Mus musculus Slc44a2 Choline transporter-like protein 2 [Q8BY89] (entries 1 to 169 of 338)

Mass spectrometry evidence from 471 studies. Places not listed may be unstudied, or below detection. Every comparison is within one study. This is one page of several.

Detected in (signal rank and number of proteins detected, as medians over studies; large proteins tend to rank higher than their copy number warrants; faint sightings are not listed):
  kidney glomerulus; no. 270 of 8800 (1 study)
  nucleus pulposus; no. 380 of 4300 (1 study)
  glomeruli; no. 660 of 9700 (1 study)
  liver endothelial cells; no. 560 of 4100 (1 study)
  glomerular endothelial cells; no. 560 of 4000 (1 study)
  thoracic aorta; no. 780 of 7900 (1 study)
  lung tumor; no. 660 of 5500 (1 study)
  superior mesenteric artery; no. 470 of 2400 (1 study)
  sciatic nerve; no. 710 of 5500 (6 studies, 610 to 1800)
  germinal vesicle oocytes; no. 610 of 3800 (2 studies)
  podocytes; no. 800 of 5500 (2 studies, 650 to 950)
  aortic root; no. 540 of 2400 (1 study)
  liver sinusoidal endothelial cells; no. 890 of 6500 (1 study)
  C2C12 cells; no. 950 of 7200 (1 study)
  peripheral nerve; no. 650 of 2900 (1 study)
  thymus; no. 1100 of 7800 (3 studies, 1100 to 1900)
  pulmonary artery smooth muscle cells; no. 600 of 2200 (1 study)
  oocytes; no. 570 of 2000 (5 studies, 330 to 1300)
  tenocytes; no. 1000 of 6200 (1 study)
  MII oocytes; no. 990 of 5200 (3 studies, 750 to 1100)
  cerebral microvessels; no. 660 of 2300 (1 study)
  mesangial cells; no. 840 of 3500 (1 study)
  pericytes; no. 1000 of 5000 (1 study)
  induced regulatory T cells; no. 920 of 3800 (1 study)
  cardiac outflow tract; no. 1200 of 6200 (1 study)
  lung; no. 1100 of 5000 (21 studies, middle half 570 to 1300)
  glomerulus; no. 1000 of 4200 (5 studies, 450 to 3300)
  dorsal root ganglion; no. 1400 of 7900 (3 studies, 910 to 1800)
  aorta; no. 1100 of 4400 (3 studies, 890 to 1200)
  muscle stem cells; no. 1300 of 5900 (2 studies, 1000 to 1500)
  primary myoblasts; no. 1200 of 5000 (2 studies, 920 to 1500)
  C2C12 myotubes; no. 1100 of 3700 (4 studies, 820 to 1700)
  right ventricle; no. 1200 of 4800 (4 studies, 1000 to 2500)
  lymph node fibroblastic reticular cells; no. 920 of 2800 (1 study)
  CD4+ T cells; no. 1500 of 7100 (7 studies, 1400 to 3100)
  metaphase II oocytes; no. 730 of 1600 (1 study)
  lung adenocarcinoma cells; no. 1300 of 5500 (1 study)
  splenic red pulp macrophages; no. 1500 of 6400 (1 study)
  late 2-cell embryo; no. 1300 of 5200 (2 studies, 1000 to 1600)
  γδT17 cells; no. 1400 of 6100 (1 study)
  diaphragm; no. 1500 of 6100 (1 study)
  spleen; no. 1600 of 7000 (10 studies, middle half 1500 to 2200)
  Th17 cells; no. 1500 of 6000 (1 study)
  B cells; no. 1500 of 6000 (3 studies, 1300 to 4100)
  tendon; no. 1200 of 3600 (1 study)
  triceps brachii muscle; no. 870 of 2000 (1 study)
  T-cell blasts; no. 1300 of 4100 (1 study)
  cytotoxic T cells; no. 1600 of 6600 (5 studies, 1500 to 2300)
  muscle-tendon junction; no. 1200 of 3400 (1 study)
  quadriceps muscle; no. 1300 of 4200 (2 studies, 1300 to 1400)
  gastric epithelial cells; no. 1400 of 4400 (1 study)
  right atrium; no. 1500 of 5500 (2 studies, 890 to 2200)
  testis; no. 1600 of 5900 (7 studies, 690 to 3600)
  naive CD8+ T cells; no. 1400 of 4700 (2 studies, 1100 to 1700)
  spinal cord macrophages; no. 1900 of 8400 (1 study)
  left ventricle; no. 1500 of 4900 (4 studies, 1200 to 2400)
  gastrocnemius muscle; no. 1300 of 3800 (4 studies, 990 to 2000)
  GT1-7 cells; no. 1300 of 3700 (1 study)
  T cells; no. 1700 of 6100 (3 studies, 1200 to 2500)
  marginal zone B cells; no. 1500 of 4900 (1 study)
  late 1-cell embryo; no. 1500 of 5200 (2 studies, 1400 to 1700)
  splenic marginal zone B cells; no. 1500 of 4900 (1 study)
  skeletal muscle fibers; no. 920 of 1800 (1 study)
  stomach; no. 1900 of 8000 (2 studies, 1800 to 2000)
  ear dermis; no. 970 of 2000 (1 study)
  left atrium; no. 1600 of 5300 (2 studies, 960 to 2300)
  2-cell embryo; no. 960 of 1800 (2 studies, 900 to 1000)
  skin fibroblasts; no. 1700 of 5400 (1 study)
  cornea; no. 770 of 1100 (1 study)
  liver-recruited macrophages; no. 1600 of 4600 (1 study)
  1-cell embryo; no. 1000 of 2000 (2 studies, 910 to 1200)
  spleen B cells; no. 1800 of 5900 (2 studies, 1700 to 1900)
  cortex; no. 1700 of 5400 (2 studies, 1100 to 2300)
  embryonic fibroblasts; no. 1900 of 6400 (17 studies, middle half 1700 to 2900)
  bEnd.3 cells; no. 1700 of 5300 (2 studies)
  skeletal muscle; no. 1400 of 3500 (12 studies, middle half 990 to 1600)
  IMG microglial cells; no. 2100 of 7700 (2 studies, 1400 to 2800)
  cortical astrocytes; no. 1900 of 6500 (1 study)
  bone marrow monocytes; no. 1500 of 4100 (1 study)
  heart infarct border zone; no. 1300 of 2900 (1 study)
  circle of Willis; no. 1500 of 4000 (1 study)
  heart left ventricle; no. 1600 of 4600 (4 studies, 1400 to 2300)
  rectus femoris muscle; no. 1200 of 2700 (1 study)
  8-cell embryo; no. 1200 of 2400 (3 studies, 930 to 1600)
  femur; no. 1900 of 6200 (1 study)
  full-grown oocytes; no. 1400 of 3200 (2 studies, 950 to 1800)
  tibialis anterior muscle; no. 1300 of 3000 (1 study)
  soleus muscle; no. 1700 of 4800 (5 studies, 590 to 2100)
  heart; no. 1600 of 4100 (23 studies, middle half 1400 to 1800)
  back skin dermis; no. 1100 of 1900 (1 study)
  blood myeloid cells; no. 1900 of 6000 (1 study)
  fibroblasts; no. 2000 of 6400 (2 studies, 1200 to 2800)
  AML cells; no. 1900 of 5600 (1 study)
  peritoneal mast cells; no. 1800 of 4700 (1 study)
  subcutaneous white adipose tissue; no. 2100 of 6900 (2 studies, 2100 to 2200)
  hippocampal neurons; no. 2200 of 7300 (2 studies, 2000 to 2400)
  striatum; no. 2200 of 7200 (4 studies, 1100 to 2900)
  bone marrow pro/pre-B cells; no. 1700 of 4200 (1 study)
  microglia; no. 2100 of 6100 (8 studies, middle half 1700 to 3300)
  kidney tubules; no. 2100 of 6100 (2 studies, 2000 to 2200)
  paw skin; no. 2200 of 6900 (2 studies, 1900 to 2500)
  brain; no. 2100 of 6000 (28 studies, middle half 1600 to 2400)
  hepatoma cells; no. 2500 of 8600 (1 study)
  prostate; no. 1500 of 3100 (2 studies, 1400 to 1600)
  thalamus; no. 2500 of 8800 (1 study)
  kidney; no. 2100 of 5800 (18 studies, middle half 1900 to 2500)
  calvaria; no. 1900 of 4600 (1 study)
  MEF cells; no. 2000 of 5100 (1 study)
  peritoneal exudate cells; no. 1900 of 4700 (1 study)
  forearm bone; no. 2200 of 6400 (1 study)
  corpus callosum; no. 2000 of 5100 (2 studies, 2000 to 2100)
  pelvis; no. 2200 of 6100 (1 study)
  hippocampus; no. 2100 of 5100 (26 studies, middle half 1500 to 2600)
  visceral adipose tissue; no. 2700 of 8700 (1 study)
  pancreatic cancer cells; no. 2400 of 7100 (1 study)
  synovial fluid cells; no. 1600 of 3100 (1 study)
  nucleus accumbens; no. 1800 of 3600 (2 studies, 1300 to 2200)
  hypothalamus; no. 2300 of 6200 (4 studies, 1600 to 2600)
  CD8+ T cells; no. 2500 of 6700 (9 studies, middle half 1800 to 3000)
  prefrontal cortex; no. 2300 of 5600 (4 studies, 2100 to 3000)
  alveolar type 2 cells; no. 1800 of 3700 (1 study)
  embryonic cerebral cortex; no. 2400 of 6200 (2 studies, 1900 to 3000)
  macrophages; no. 2300 of 5500 (2 studies)
  retina; no. 2400 of 6100 (5 studies, 1400 to 3800)
  cardiomyocytes; no. 2300 of 5800 (2 studies, 900 to 3800)
  bone marrow neutrophils; no. 2000 of 4100 (2 studies, 1900 to 2100)
  pancreatic epithelial cells; no. 2300 of 5400 (1 study)
  colon; no. 2700 of 7500 (5 studies, 2100 to 4800)
  brain endothelial cells; no. 2100 of 4300 (5 studies, 1400 to 2300)
  calvarial osteoblasts; no. 2200 of 4800 (1 study)
  lung fibroblasts; no. 2700 of 7100 (1 study)
  jejunum; no. 2800 of 7600 (2 studies, 1600 to 4000)
  blood basophils; no. 2000 of 3700 (1 study)
  muscle; no. 1900 of 3500 (1 study)
  Hoxb8-derived macrophages; no. 2300 of 5100 (2 studies, 2200 to 2500)
  Hoxb8-derived neutrophils; no. 2000 of 3900 (1 study)
  adipose tissue; no. 2600 of 6500 (1 study)
  subcutaneous adipose tissue; no. 2600 of 6200 (2 studies, 2400 to 2700)
  mast cells; no. 2700 of 6600 (1 study)
  gonadal white adipocytes; no. 2900 of 7600 (1 study)
  cerebellum; no. 2700 of 6300 (6 studies, 1800 to 3600)
  ventral tegmental area; no. 1900 of 3200 (1 study)
  colon (Mus musculus with Citrobacter rodentium); no. 2300 of 4700 (1 study)
  bone marrow inflammatory monocytes; no. 2800 of 6700 (1 study)
  neural retina; no. 2700 of 6200 (2 studies, 2500 to 3000)
  activated CD4+ T cells; no. 2300 of 4600 (2 studies, 2300 to 2400)
  epididymal white adipose tissue; no. 2800 of 6700 (2 studies, 2200 to 3500)
  MPC3 cells; no. 1800 of 2500 (1 study)
  olfactory bulb; no. 2400 of 4800 (2 studies, 1300 to 3500)
  ovary; no. 2900 of 6900 (2 studies, 2800 to 3000)
  lung neutrophils; no. 2200 of 4000 (2 studies, 1700 to 2800)
  lymph node T cells; no. 3000 of 7000 (1 study)
  cortical neurons; no. 3000 of 6900 (3 studies, 2000 to 4000)
  hematopoietic progenitor cells; no. 2900 of 6600 (1 study)
  cerebral cortex; no. 2900 of 6300 (9 studies, middle half 2400 to 3000)
  naive CD4+ T cells; no. 2300 of 3800 (2 studies, 1900 to 2600)
  peritoneal macrophages; no. 3000 of 6800 (1 study)
  brown adipose tissue; no. 2800 of 6000 (5 studies, 2100 to 3800)
  activated B cells; no. 3300 of 7800 (2 studies, 3000 to 3600)
  astrocytes; no. 3000 of 6200 (1 study)
  cultured hippocampal neurons; no. 2500 of 4400 (1 study)
  BV-2 cells; no. 3200 of 7100 (2 studies, 1800 to 4700)
  KP-1 cells; no. 2300 of 3600 (1 study)
  cancer-associated fibroblasts; no. 2900 of 5500 (1 study)
  intestinal epithelial cells; no. 3300 of 7300 (1 study)
  cultured microglia; no. 3300 of 7000 (1 study)
  Ba/F3 cells; no. 3000 of 5700 (1 study)
  Hoxb8 progenitor cells; no. 2700 of 4800 (1 study)
  preosteoclasts; no. 3000 of 5600 (1 study)